== Gpihbp1 – Glycosylphosphatidylinositol-anchored high density lipoprotein-binding protein 1, Mus musculus ==

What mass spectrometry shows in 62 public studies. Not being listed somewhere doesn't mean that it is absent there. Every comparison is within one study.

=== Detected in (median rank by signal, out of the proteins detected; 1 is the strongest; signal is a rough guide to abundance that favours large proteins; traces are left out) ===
gonadal white adipocytes | no. 1100 of 7600 (1 study)
visceral adipose tissue | no. 1600 of 6300 (2 studies, 1100 to 2200)
subcutaneous adipose tissue | no. 1700 of 6200 (2 studies, 820 to 2600)
epididymal white adipose tissue | no. 1700 of 6200 (3 studies, 1400 to 2000)
brown adipose tissue | no. 1600 of 5300 (7 studies, 960 to 3000)
quadriceps muscle | no. 1500 of 4200 (2 studies, 1400 to 1600)
cardiomyocytes | no. 1900 of 5500 (1 study)
pancreas | no. 2500 of 7900 (1 study)
gastrocnemius muscle | no. 2000 of 4300 (2 studies, 1800 to 2200)
soleus muscle | no. 2200 of 4800 (3 studies, 1300 to 2400)
lung | no. 2600 of 6600 (11 studies, middle half 2000 to 3400)
subcutaneous white adipose tissue | no. 2800 of 7100 (2 studies)
heart | no. 2300 of 4800 (13 studies, middle half 1900 to 3000)
left ventricle | no. 2400 of 4900 (3 studies, 1900 to 2600)
heart left ventricle | no. 2400 of 4700 (2 studies, 2300 to 2600)
right ventricle | no. 2600 of 5000 (2 studies)
lung tumor | no. 2900 of 5500 (1 study)
gonadal adipose tissue | no. 3200 of 6400 (1 study)
adipose tissue | no. 3300 of 6500 (1 study)
left atrium | no. 3100 of 5300 (2 studies, 2800 to 3400)
right atrium | no. 3400 of 5500 (2 studies, 3300 to 3500)
liver | no. 3700 of 6400 (10 studies, middle half 2600 to 4000)
diaphragm | no. 3900 of 6100 (1 study)
liver sinusoidal endothelial cells | no. 4300 of 6500 (1 study)
skeletal muscle | no. 4800 of 7500 (2 studies, 3700 to 5900)
mammary xenograft tumor (Homo sapiens with Mus musculus) | no. 5300 of 8100 (1 study)
glomeruli | no. 6800 of 9700 (1 study)

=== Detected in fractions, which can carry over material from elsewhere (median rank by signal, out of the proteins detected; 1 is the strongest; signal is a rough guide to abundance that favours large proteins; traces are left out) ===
lung, nuclear extract | no. 750 of 7400 (1 study)
lung, insoluble fraction | no. 570 of 2000 (1 study)

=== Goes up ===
biceps femoris muscle of young mice; voluntary wheel running vs sedentary, male mice at ZT16: 1.8× (n=3)
biceps femoris muscle of young mice; voluntary wheel running vs sedentary, female mice at ZT4: 2.2× (n=3)
inguinal white adipose tissue of adult male C57BL/6J mice; high-fat diet-induced obesity vs chow-fed control: 1.7× (n=5)
liver of mice; high-fat diet vs normal chow diet: 2.2× (n=8)
right ventricle of adult mice; chronic hypoxia vs standard chow diet (normoxia): 1.6× (n=4)
subcutaneous white adipose tissue of male C57BL/6J mice; cold (5 °C) vs thermoneutral (30 °C), 3 weeks: 1.6× (n=5)

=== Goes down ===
cultured dorsal root ganglion explants of adult wild-type mice; oxaliplatin (50 uM, 48 h) vs vehicle: quantified only in Vehicle (n=4)
cultured dorsal root ganglion explants of adult wild-type mice; oxaliplatin (25 uM, 48 h) vs vehicle: quantified only in Vehicle (n=4)
medium conditioned for 24 h by gonadal white adipose tissue adipocytes from high-fat-diet-fed mice; medium from Atg7 knockout adipocytes vs medium from wild type adipocytes, both on high-fat diet: 3× (n=4)
hearts of mice; AAV wild-type Rbm20 vs PBS, in wild-type mice: 1.3× (n=4)
lung tissue of mice; bleomycin-induced fibrosis at day 28 vs healthy day 0: 1.7× (n=4)
primary hepatocytes isolated from liver of adult male C57BL/6NTac mice and 2D-cultured vs liver of adult male C57BL/6NTac mice; 24 h 2D culture of primary hepatocytes vs whole liver: quantified only in Liver (n=8)
right ventricle of mice; Pkp2 conditional knockout vs control: 1.5× (n=5)

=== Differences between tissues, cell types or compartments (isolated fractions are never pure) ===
Mus musculus nuclear extract; lung vs liver, ZT7: 31× higher (n=3)
Mus musculus nuclear extract; lung vs liver, ZT10: 11× higher (n=3)
heart tissue of mice; right atrium vs right ventricle: 1.7× lower (n=3)